SSHG_04610 Acetolactate synthase I small subunit in Streptomyces albus [D6B811]

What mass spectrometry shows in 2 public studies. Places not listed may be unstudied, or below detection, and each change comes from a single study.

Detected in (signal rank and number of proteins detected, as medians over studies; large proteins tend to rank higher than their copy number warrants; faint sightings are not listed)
- cultured cells: rank 340 of 2200 (1 study)

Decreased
- 1 copy of CYP119 vs control strain without CYP119 — Streptomyces albus cultures grown in test tubes for 1 day — 3× (n=6)
- 3 copies of CYP119 vs control strain without CYP119 — Streptomyces albus cultures grown in test tubes for 1 day — 4.3× (n=6)